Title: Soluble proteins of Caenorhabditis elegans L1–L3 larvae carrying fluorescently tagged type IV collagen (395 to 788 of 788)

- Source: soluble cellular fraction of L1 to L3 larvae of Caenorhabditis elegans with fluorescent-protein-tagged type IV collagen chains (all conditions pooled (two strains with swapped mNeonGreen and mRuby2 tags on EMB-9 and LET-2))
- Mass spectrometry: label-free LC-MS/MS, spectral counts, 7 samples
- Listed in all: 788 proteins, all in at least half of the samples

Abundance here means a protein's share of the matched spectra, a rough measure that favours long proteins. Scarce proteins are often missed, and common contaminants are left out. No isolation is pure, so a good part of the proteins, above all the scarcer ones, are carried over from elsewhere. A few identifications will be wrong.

Rank	Gene	Description	Abundance (ppm)
395	CELE_T27E9.2	Cytochrome b-c1 complex subunit 6	440
396	ndx-4	Bis(5'-nucleosyl)-tetraphosphatase [asymmetrical]	440
397	cct-4	T-complex protein 1 subunit delta	430
398	idha-1	Probable isocitrate dehydrogenase [NAD] subunit alpha, mitochondrial	430
399	dnpp-1	Aspartyl aminopeptidase	430
400	C18B2.3	Uncharacterized protein	430
401	phat-5	ShKT domain-containing protein	430
402	hil-2	Histone H1.2	430
403	ret-1	Reticulon-like protein	430
404	paa-1	Probable serine/threonine-protein phosphatase PP2A regulatory subunit	430
405	nucl-1	Nucleolin homolog 1	430
406	txdc-12.2	Thioredoxin domain-containing protein	420
407	cox-4	Cytochrome c oxidase subunit 4	420
408	acdh-12	Very long-chain specific acyl-CoA dehydrogenase, mitochondrial	420
409	npp-9	Nuclear Pore complex Protein	420
410	mccc-2	Probable methylcrotonoyl-CoA carboxylase beta chain, mitochondrial	420
411	nsun-1	26S rRNA (cytosine-C(5))-methyltransferase nsun-1	420
412	tcc-1	Ribosome-binding protein 1	420
413	CELE_F44E7.4	Insulin-degrading enzyme	410
414	got-2.2	Aspartate aminotransferase	410
415	mua-6	Intermediate filament protein ifa-2	410
416	rpl-23A.1	Large ribosomal subunit protein uL23A	410
417	dpy-13	Cuticle collagen dpy-13	410
418	dpy-9	Nematode cuticle collagen N-terminal domain-containing protein	410
419	mars-1	Methionine--tRNA ligase, cytoplasmic	410
420	dig-1	Mesocentin	410
421	K12H4.5	Uncharacterized protein K12H4.5	400
422	lap-2	Putative aminopeptidase W07G4.4	400
423	let-2	Collagen alpha-2(IV) chain	400
424	cec-5	Chromo domain-containing protein	400
425	B0250.5	Probable 3-hydroxyisobutyrate dehydrogenase, mitochondrial	400
426	CELE_R102.2	DUF4440 domain-containing protein	400
427	ribo-1	Dolichyl-diphosphooligosaccharide--protein glycosyltransferase subunit 1	400
428	htz-1	Histone H2A.V	400
429	rpn-1	26S proteasome non-ATPase regulatory subunit 2	400
430	clik-3	CaLponIn-liKe proteins	400
431	T25B9.9	6-phosphogluconate dehydrogenase, decarboxylating	390
432	F13E6.1	Uncharacterized protein F13E6.1	390
433	nova-1	K Homology domain-containing protein	390
434	CELE_Y47G6A.22	DeHydrogenases, Short chain	380
435	CELE_F32B5.1	arginine kinase	380
436	rps-30	Ubiquitin-like domain-containing protein	370
437	laf-1	ATP-dependent RNA helicase laf-1	370
438	eps-8	SH3 domain-containing protein	370
439	rpt-1	26S proteasome regulatory subunit 7	370
440	alp-1	PDZ and LIM domain protein Zasp	370
441	dlst-1	Dihydrolipoyllysine-residue succinyltransferase component of 2-oxoglutarate dehydrogenase complex, mitochondrial	370
442	ears-1	glutamate--tRNA ligase	370
443	fkb-5	peptidylprolyl isomerase	360
444	ndub-7	NADH dehydrogenase [ubiquinone] 1 beta subcomplex subunit 7	360
445	col-39	Cuticle collagen 39	360
446	egl-4	cGMP-dependent protein kinase egl-4	360
447	chch-3	MICOS complex subunit MIC19	360
448	fah-1	Fumarylacetoacetase	360
449	pmt-2	Phosphoethanolamine N-methyltransferase 2	350
450	ran-4	Probable nuclear transport factor 2	350
451	C23G10.2	RutC family protein C23G10.2	350
452	rpl-9	Large ribosomal subunit protein uL6	350
453	aly-3	Chromatin target of PRMT1 protein C-terminal domain-containing protein	350
454	CELE_ZK1307.8	Glucosidase 2 subunit beta	350
455	tni-4	Troponin I 4	350
456	dlg-1	Disks large homolog 1	350
457	gyf-1	GYF domain-containing protein gyf-1	350
458	CELE_F56A8.3	Transmembrane protein	350
459	ppm-1.G	Protein phosphatase ppm-1.G	350
460	mccc-1	Methylcrotonoyl-CoA carboxylase subunit alpha, mitochondrial	350
461	vha-5	V-type proton ATPase 116 kDa subunit a 2	350
462	ppm-2	Probable protein phosphatase 2C T23F11.1	340
463	ifg-1	MIF4G domain-containing protein	340
464	ctsa-1.1	Serine carboxypeptidase ctsa-1.1	340
465	emb-9	Collagen alpha-1(IV) chain	340
466	ard-1	3-hydroxyacyl-CoA dehydrogenase type-2	340
467	hsp-4	Endoplasmic reticulum chaperone BiP homolog	340
468	pbs-5	Proteasome subunit pbs-5	340
469	oatr-1	Probable ornithine aminotransferase, mitochondrial	340
470	rplp-2.1	Large ribosomal subunit protein P2	340
471	eif-3.D	Eukaryotic translation initiation factor 3 subunit D	340
472	gyg-1	Glycogenin-1	330
473	CELE_W08E12.7	Peptidase M24 domain-containing protein	330
474	CELE_K07E3.4	formate--tetrahydrofolate ligase	330
475	pas-6	Proteasome subunit alpha type-1	330
476	dars-1	Aspartate--tRNA ligase, cytoplasmic	330
477	phat-3	ShKT domain-containing protein	330
478	gdi-1	Rab GDP dissociation inhibitor	330
479	C18B2.5	G domain-containing protein	330
480	vha-9	Probable V-type proton ATPase subunit F	330
481	hadb-1	Probable 3-ketoacyl-CoA thiolase	330
482	ttr-18	Transthyretin-like family protein	330
483	bbln-1	Bublin coiled-coil protein	320
484	ztf-7	Zinc finger protein ztf-7	320
485	nuo-4	NADH dehydrogenase [ubiquinone] 1 alpha subcomplex subunit 10, mitochondrial	320
486	lec-2	Galectin domain-containing protein	320
487	phat-4	ShKT domain-containing protein	320
488	gldc-1	Glycine cleavage system P protein	320
489	copg-1	Probable coatomer subunit gamma	320
490	vha-6	V-type proton ATPase 116 kDa subunit a 3	320
491	CELE_F45H10.2	Cytochrome b-c1 complex subunit 8	320
492	col-41	Nematode cuticle collagen N-terminal domain-containing protein	320
493	fbp-1	fructose-bisphosphatase	310
494	hacl-1	2-hydroxyacyl-CoA lyase	310
495	sdhb-1	Succinate dehydrogenase [ubiquinone] iron-sulfur subunit, mitochondrial	310
496	let-721	Electron transfer flavoprotein-ubiquinone oxidoreductase, mitochondrial	310
497	col-74	Nematode cuticle collagen N-terminal domain-containing protein	310
498	acdh-9	Acyl CoA DeHydrogenase	310
499	rpn-3	26S proteasome non-ATPase regulatory subunit 3	310
500	irg-7	Protein irg-7	300
501	pat-3	Integrin beta pat-3	300
502	eif-3.j	Eukaryotic translation initiation factor 3 30 kDa subunit	300
503	ifp-1	Intermediate filament protein ifp-1	300
504	mce-1	Mitochondrial methylmalonyl-CoA epimerase	300
505	rpt-6	26S proteasome regulatory subunit 8	300
506	lin-53	Probable histone-binding protein lin-53	300
507	dbt-1	Lipoamide acyltransferase component of branched-chain alpha-keto acid dehydrogenase complex, mitochondrial	300
508	hel-1	Spliceosome RNA helicase DDX39B homolog	290
509	ndub-2	Probable NADH dehydrogenase [ubiquinone] 1 beta subcomplex subunit 2, mitochondrial	290
510	hsr-9	Protein hsr-9	290
511	tsfm-1	Elongation factor Ts, mitochondrial	290
512	nkb-3	Probable sodium/potassium-transporting ATPase subunit beta-3	290
513	erm-1	Moesin/ezrin/radixin homolog 1	290
514	cct-6	T-complex protein 1 subunit zeta	290
515	noah-2	PAN domain protein	290
516	alh-9	Putative aldehyde dehydrogenase family 7 member A1 homolog	290
517	nduv-2	Probable NADH dehydrogenase [ubiquinone] flavoprotein 2, mitochondrial	290
518	lec-3	32 kDa beta-galactoside-binding lectin lec-3	290
519	hsp-25	SHSP domain-containing protein	290
520	pyc-1	Pyruvate carboxylase 1	280
521	hpo-34	ZM domain-containing protein	280
522	F49C12.11	Translation machinery-associated protein 7 homolog	280
523	mai-2	ATPase inhibitor mai-2, mitochondrial	280
524	chtb-1	Chitin binding domain (ChtBD2) containing chtb-1	280
525	ucr-2.2	Peptidase M16 N-terminal domain-containing protein	280
526	copd-1	Probable coatomer subunit delta	280
527	marb-1	Isochorismatase domain-containing protein 1	280
528	pam-1	Puromycin-sensitive aminopeptidase	270
529	CELE_Y53G8AR.6	SAP domain-containing protein	270
530	CELE_H03A11.2	NLPC_P60 domain-containing protein	270
531	plp-1	Transcriptional activator plp-1	270
532	phat-2	ShKT domain-containing protein	270
533	rpl-37A	Large ribosomal subunit protein eL43	270
534	lec-5	Galectin	270
535	eif-2alpha	Eukaryotic translation initiation factor 2 subunit 1	270
536	vha-2	V-type proton ATPase 16 kDa proteolipid subunit c 2	270
537	eif-1.a	Eukaryotic translation initiation factor 4C	270
538	cav-1	Caveolin-1	270
539	clic-1	Clathrin light chain	270
540	ZC434.8	Probable arginine kinase ZC434.8	270
541	cysl-1	Cysteine synthase 1	260
542	CELE_F59B1.2	Secreted protein	260
543	pud-2.1	Up-regulated in Daf-2 domain-containing protein	260
544	his-74	Histone H3.3-like type 2	260
545	tnt-4	Troponin T, skeletal muscle	260
546	his-3	Histone H2A	260
547	azyx-1	Alternative N-terminal open reading frame of ZYX-1	260
548	cap-1	F-actin-capping protein subunit alpha	260
549	tni-1	Troponin I 1	260
550	pab-2	Polyadenylate-binding protein	260
551	gst-20	Glutathione S-transferase	260
552	srpa-72	Signal recognition particle subunit SRP72	260
553	F58F12.1	ATP synthase subunit delta, mitochondrial	260
554	mek-5	K Homology domain-containing protein	260
555	trap-4	Translocon-associated protein subunit delta	250
556	eif-3.G	Eukaryotic translation initiation factor 3 subunit G	250
557	sup-46	RRM domain-containing protein	250
558	nep-22	Neprilysin	250
559	CELE_F56D3.1	Apple domain-containing protein	250
560	nars-1	Asparagine--tRNA ligase, cytoplasmic	250
561	sup-1	Protein SUP-1	240
562	let-92	Serine/threonine-protein phosphatase 2A catalytic subunit	240
563	dhs-9	Dehydrogenase/reductase SDR family member 1	240
564	eif-1	SUI1 domain-containing protein	240
565	Y54F10AM.8	Putative phospholipase B-like 3	240
566	gsto-1	Glutathione transferase omega-1	230
567	ttr-6	Transthyretin-like family protein	230
568	F25G6.8	Signal recognition particle 14 kDa protein	230
569	garr-1	Probable H/ACA ribonucleoprotein complex subunit 1-like protein	230
570	nola-3	Putative H/ACA ribonucleoprotein complex subunit 3	230
571	CELE_R05F9.6	phosphoglucomutase (alpha-D-glucose-1,6-bisphosphate-dependent)	230
572	rpl-31	Large ribosomal subunit protein eL31	230
573	pas-1	Proteasome subunit alpha type-6	230
574	bckd-1A	2-oxoisovalerate dehydrogenase subunit alpha, mitochondrial	230
575	ZK1073.1	Uncharacterized protein ZK1073.1	230
576	acs-14	4-coumarate--CoA ligase	230
577	acbp-1	Acyl-CoA-binding protein homolog 1	230
578	vpr-1	Major sperm protein	230
579	cas-1	Adenylyl cyclase-associated protein	230
580	pqn-59	Prion-like (glutamine/asparagine-rich) domain bearing protein pqn-59	230
581	eif-2beta	Eukaryotic translation initiation factor 2 subunit 2	230
582	col-90	Putative cuticle collagen 90	230
583	F38B2.4	Adenylate kinase isoenzyme 1	230
584	cysl-2	Bifunctional L-3-cyanoalanine synthase/cysteine synthase	230
585	rpl-38	Large ribosomal subunit protein eL38	220
586	CELE_K10D3.4	BPTI/Kunitz inhibitor domain-containing protein	220
587	C29F7.3	UMP-CMP kinase 1	220
588	mct-4	Major facilitator superfamily (MFS) profile domain-containing protein	220
589	pat-2	Integrin alpha pat-2	220
590	nuo-1	NADH dehydrogenase [ubiquinone] flavoprotein 1, mitochondrial	220
591	sax-7	Fibronectin type-III domain-containing protein	220
592	rpt-2	Probable 26S proteasome regulatory subunit 4	220
593	tag-18	Uncharacterized protein	220
594	ttr-41	Transthyretin-like family protein	220
595	vha-11	V-type proton ATPase subunit C	210
596	gas-1	Probable NADH dehydrogenase [ubiquinone] iron-sulfur protein 2, mitochondrial	210
597	ifc-2	Intermediate filament protein ifc-2	210
598	rnp-4	RNA-binding protein rnp-4	210
599	CELE_Y57A10A.26	GST N-terminal domain-containing protein	210
600	upb-1	CN hydrolase domain-containing protein	210
601	nsf-1	Vesicle-fusing ATPase	210
602	rpn-11/F37A4.5	26S proteasome non-ATPase regulatory subunit 14	210
603	rpt-5	26S protease regulatory subunit 6A	210
604	gcn-1	TOG domain-containing protein	210
605	rpn-10	26S proteasome non-ATPase regulatory subunit 4	210
606	famh-136	FAM161 homolog famh-136	210
607	fubl-1	K Homology domain-containing protein	210
608	erfa-1	Eukaryotic peptide chain release factor subunit 1	210
609	lon-8	Protein lon-8	210
610	col-125	Nematode cuticle collagen N-terminal domain-containing protein	210
611	cpz-2	cathepsin X	210
612	alh-12	Aldehyde dehydrogenase domain-containing protein	210
613	T20B12.7	Anamorsin homolog	210
614	tiar-1	Cytotoxic granule-associated RNA binding protein tiar-1	210
615	bcat-1	Branched-chain-amino-acid aminotransferase, cytosolic	210
616	cif-1	COP9/Signalosome and eIF3 complex-shared subunit 1	200
617	ran-3	Regulator of chromosome condensation	200
618	oxy-5	Uncharacterized protein	200
619	pas-2	Proteasome subunit alpha type-2	200
620	dpy-10	Cuticle collagen dpy-10	200
621	lem-2	LEM protein 2	200
622	snu-13	Small nuclear ribonucleoprotein associated homolog 13	200
623	ZC412.3	Uncharacterized protein ZC412.3	200
624	AC3.5	Aminopeptidase-like protein AC3.5	200
625	dhs-6	Hydroxysteroid dehydrogenase-like protein 2	200
626	ampd-1	AMP deaminase	200
627	eif-3.I	Eukaryotic translation initiation factor 3 subunit I	190
628	CELE_ZK1320.9	Acetyl-CoA hydrolase	190
629	CELE_Y53G8AR.9	C3H1-type domain-containing protein	190
630	T22D1.3	Inosine-5'-monophosphate dehydrogenase	190
631	cpt-2	Calponin-homology (CH) domain-containing protein	190
632	ndua-12	Probable NADH dehydrogenase [ubiquinone] 1 alpha subcomplex subunit 12	190
633	ctl-2	Peroxisomal catalase 1	190
634	nck-1	NCK (Non-Catalytic region of tyrosine Kinase) adaptor protein family	190
635	tfg-1	Protein tfg-1	190
636	col-93	Nematode cuticle collagen N-terminal domain-containing protein	190
637	skr-1	Skp1-related protein	190
638	iars-1	Isoleucine--tRNA ligase, cytoplasmic	190
639	pbs-1	Proteasome subunit beta	190
640	CELE_R09H10.5	EGF-like domain-containing protein	190
641	gcst-1	Aminomethyltransferase	190
642	wrt-1	Warthog protein 1	190
643	ZK550.6	Probable phytanoyl-CoA dioxygenase	190
644	wars-1	tryptophan--tRNA ligase	190
645	abcf-2	ABC transporter domain-containing protein	190
646	lec-6	Galectin	190
647	rme-1	Dynamin-type G domain-containing protein	190
648	dct-18	DAF-16/FOXO Controlled, germline Tumor affecting	190
649	ubc-7	Probable ubiquitin-conjugating enzyme E2 7	190
650	cox-6b	Cytochrome oxidase c subunit VIb	190
651	sym-1	Leucine-rich repeat-containing protein let-4	190
652	ucr-2.1	Peptidase_M16 domain-containing protein	190
653	CELE_F33D11.10	RNA helicase	180
654	qars-1	Probable glutamine--tRNA ligase	180
655	rps-7	Small ribosomal subunit protein eS7	180
656	acdh-3	Short/branched chain specific acyl-CoA dehydrogenase, mitochondrial	180
657	rol-6	Cuticle collagen rol-6	180
658	rpn-13	Proteasomal ubiquitin receptor ADRM1 homolog	180
659	sft-4	Surfeit locus protein 4 homolog	180
660	tth-1	Thymosin beta	170
661	idhb-1	Probable isocitrate dehydrogenase [NAD] subunit beta, mitochondrial	170
662	tnc-2	Troponin C, isoform 2	170
663	eif-3.L	Eukaryotic translation initiation factor 3 subunit L	170
664	rsp-4	Probable splicing factor, arginine/serine-rich 4	170
665	F37C4.5	Protein F37C4.5	170
666	emc-2	ER membrane protein complex subunit 2	160
667	F37F2.2	Probable signal recognition particle 19 kDa protein	160
668	hil-3	Histone H1.3	160
669	asb-1	ATP synthase F(0) complex subunit B1, mitochondrial	160
670	nubp-1	Cytosolic Fe-S cluster assembly factor NUBP1 homolog	160
671	nduf-7	Probable NADH dehydrogenase [ubiquinone] iron-sulfur protein 7, mitochondrial	160
672	vha-19	V-type proton ATPase subunit S1	160
673	swsn-1	SWIRM-assoc_1 domain-containing protein	160
674	marg-1	Pharyngeal MARGginal cell marker	160
675	CELE_ZK863.8	UPAR/Ly6 domain-containing protein	160
676	asg-1	Probable ATP synthase subunit g 1, mitochondrial	160
677	abce-1	ABC transporter, class E	160
678	did-2	Charged multivesicular body protein 1b	160
679	tax-6	Serine/threonine-protein phosphatase 2B catalytic subunit	160
680	unc-43	Calcium/calmodulin-dependent protein kinase type II	160
681	ttr-8	Transthyretin-like family protein	160
682	CELE_H23N18.5	Venom protein	160
683	pfd-4	Probable prefoldin subunit 4	160
684	cth-2	Putative cystathionine gamma-lyase 2	160
685	gpa-1/goa-1/gpa-7/…	Guanine nucleotide-binding protein alpha-1 subunit	150
686	lec-4	Galectin	150
687	adh-1	Alcohol dehydrogenase 1	150
688	grsp-4	Glycine Rich Secreted Protein	150
689	cgh-1	ATP-dependent RNA helicase cgh-1	150
690	imph-1	K Homology domain-containing protein	150
691	unc-116	Kinesin heavy chain	150
692	CELE_Y54H5A.1	Glutamate-rich WD repeat-containing protein 1	150
693	grd-13	GRounDhog (Hedgehog-like family)	150
694	rpl-39	Large ribosomal subunit protein eL39	150
695	nspg-10	Secreted protein	150
696	nucb-1	NUCleoBindin homolog	150
697	coq-5	2-methoxy-6-polyprenyl-1,4-benzoquinol methylase, mitochondrial	150
698	CELE_ZK180.6	Prion-like-(Q/N-rich)-domain-bearing protein	150
699	mec-7	Tubulin beta-1 chain	150
700	sec-24.1	Protein transport protein Sec24C	150
701	CELE_F28B4.3	C-type LECtin	150
702	copa-1	Coatomer subunit alpha	150
703	lpr-3	LiPocalin-Related protein	150
704	cbs-1	Cystathionine beta-synthase cbs-1	150
705	ech-4	ACB domain-containing protein	150
706	alh-4	Aldehyde dehydrogenase	150
707	mif-2	MIF-like protein mif-2	150
708	nid-1	Nidogen	150
709	gpd-1/gpd-4	Glyceraldehyde-3-phosphate dehydrogenase 1	150
710	acs-5	Long-chain-fatty-acid--CoA ligase	150
711	copb-1	Coatomer subunit beta	150
712	set-9/set-26	Histone-lysine N-methyltransferase set-9	150
713	dtmk-1	Thymidylate kinase	150
714	pycr-1	pyrroline-5-carboxylate reductase	150
715	acly-1	Probable ATP-citrate synthase	150
716	T24H10.1	Putative transcription elongation factor S-II	150
717	hpo-29	N-alpha-acetyltransferase 16, NatA auxiliary subunit	150
718	qdpr-1	Dihydropteridine reductase	140
719	rml-1	UTP--glucose-1-phosphate uridylyltransferase	140
720	ebp-3	EB1 C-terminal domain-containing protein	140
721	asp-4	Aspartic protease 4	140
722	nmt-1	Probable glycylpeptide N-tetradecanoyltransferase	140
723	eif-3.B	Eukaryotic translation initiation factor 3 subunit B	140
724	snap-1	Alpha-soluble NSF attachment protein	130
725	nuo-6	NADH dehydrogenase [ubiquinone] 1 beta subcomplex subunit 4	130
726	ubc-9	SUMO-conjugating enzyme UBC9	130
727	acs-4	long-chain-fatty-acid--CoA ligase	130
728	mag-1	Protein mago nashi homolog	130
729	nspg-9	Secreted protein	130
730	pygl-1	Alpha-1,4 glucan phosphorylase	130
731	ttx-7	Inositol monophosphatase ttx-7	130
732	eif-3.H	Eukaryotic translation initiation factor 3 subunit H	130
733	rpn-7	26S proteasome non-ATPase regulatory subunit 6	130
734	grl-7	Ground-like domain-containing protein	130
735	dpy-18	Prolyl 4-hydroxylase subunit alpha-1	130
736	gsy-1	Glycogen [starch] synthase	130
737	ads-1	Alkyldihydroxyacetonephosphate synthase	130
738	F54D5.7	Probable glutaryl-CoA dehydrogenase, mitochondrial	130
739	mlc-5	Myosin-2 essential light chain	130
740	lsm-4	Probable U6 snRNA-associated Sm-like protein LSm4	130
741	pud-1.2	Up-regulated in Daf-2 domain-containing protein	130
742	nra-4	Nicotinic receptor-associated protein 4	130
743	CELE_W09H1.3	Transthyretin-like family protein	130
744	hrpf-1	RRM domain-containing protein	130
745	nlt-1	Non-specific lipid-transfer protein-like 1	120
746	byn-1	Uncharacterized protein byn-1	120
747	rsl-24D1	Probable ribosome biogenesis protein RLP24	120
748	CELE_Y87G2A.19	LITAF domain-containing protein	120
749	F40A3.3	Phosphatidylethanolamine-binding protein homolog F40A3.3	120
750	ndub-11	NADH dehydrogenase [ubiquinone] 1 beta subcomplex subunit 11, mitochondrial	120
751	hrpk-1	Heterogeneous nuclear ribonucleoprotein K homolog	120
752	rpn-2	26S proteasome non-ATPase regulatory subunit 1	120
753	decr-1.1	Uncharacterized oxidoreductase F53C11.3	120
754	iffb-1	Eukaryotic translation initiation factor 5B	120
755	gei-4	BZIP domain-containing protein	120
756	ncap-1	NECAP PHear domain-containing protein	120
757	gsp-1	Serine/threonine-protein phosphatase PP1-alpha	120
758	snr-7	Probable small nuclear ribonucleoprotein G	120
759	zyx-1	Zyxin	120
760	pqn-74	Chitin-binding type-2 domain-containing protein	120
761	tsg-101	Tumor susceptibility gene 101 protein	120
762	sec-23	Protein transport protein SEC23	120
763	akap-1	KH domain-containing protein akap-1	120
764	gcsh-2	Glycine cleavage system H protein	120
765	taap-1	TAil-Anchored Protein	120
766	copb-2	Probable coatomer subunit beta'	120
767	asp-2	Peptidase A1 domain-containing protein	120
768	exc-15	NADP-dependent oxidoreductase domain-containing protein	120
769	ifd-1	Intermediate filament protein ifd-1	120
770	ruvb-2	RuvB-like 2	120
771	ccar-1	SAP domain-containing ribonucleoprotein	120
772	gst-27	Glutathione S-Transferase	120
773	eef-1B.1	Probable elongation factor 1-beta/1-delta 1	120
774	sod-2/sod-3	Superoxide dismutase [Mn] 1, mitochondrial	120
775	ife-1	Eukaryotic translation initiation factor 4E-1	120
776	mtss-1	Single-stranded DNA-binding protein, mitochondrial	120
777	cox-6A	Cytochrome c oxidase subunit 6A, mitochondrial	110
778	CELE_K12C11.1	Xaa-Pro dipeptidase	110
779	uba-5	Ubiquitin-like modifier-activating enzyme 5	110
780	pxl-1	Paxillin homolog 1	110
781	C45B2.2	Neuropeptide-Like Protein	110
782	pho-1	Intestinal acid phosphatase	110
783	prps-1	ribose-phosphate diphosphokinase	110
784	let-418	Protein let-418	93
785	him-4	Ig-like domain-containing protein	93
786	grd-14	GRounDhog (Hedgehog-like family)	93
787	col-145/col-10	Putative cuticle collagen 145	93
788	mog-2	Probable U2 small nuclear ribonucleoprotein A'	93